# Gos28, Golgi SNAP receptor complex member 1 in Drosophila melanogaster

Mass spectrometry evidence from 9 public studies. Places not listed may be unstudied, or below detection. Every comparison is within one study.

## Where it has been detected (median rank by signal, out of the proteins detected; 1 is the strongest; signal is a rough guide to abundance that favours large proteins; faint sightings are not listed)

- larva	#1000 of 5100 (2 studies, 950 to 1100)
- prepupa	#1600 of 6900 (1 study)
- male accessory gland	#950 of 1600 (1 study)
- midgut	#1600 of 2400 (1 study)
- head	#2800 of 5100 (2 studies, 2100 to 3400)
- testis	#3000 of 5700 (1 study)

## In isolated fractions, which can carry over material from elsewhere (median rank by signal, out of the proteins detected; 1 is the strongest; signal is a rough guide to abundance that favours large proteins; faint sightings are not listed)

- S2 cells, lipid droplets	#1200 of 4100 (1 study)

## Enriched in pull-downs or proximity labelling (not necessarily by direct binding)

- streptavidin pull-downs of biotinylated proteins from flies with pan-neuronal expression of TurboID-Rab2 | active TurboID-Rab2 Q65L vs inactive TurboID-Rab2 S20N | 3.6-fold (n=4)